# CHR10 – Probable helicase CHR10, Arabidopsis thaliana

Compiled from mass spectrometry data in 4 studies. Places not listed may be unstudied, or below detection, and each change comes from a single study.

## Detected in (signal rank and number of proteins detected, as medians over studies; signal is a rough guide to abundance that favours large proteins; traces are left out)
root — no. 4500 of 7100 (2 studies, 3800 to 5300)
seed — no. 4900 of 7800 (1 study)

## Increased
Cvi-0 vs Col-0, imbibed seeds, polysomal fraction — seeds of Arabidopsis thaliana accession Cvi-0 vs seeds of Arabidopsis thaliana accession Col-0 — 4.2x (n=3)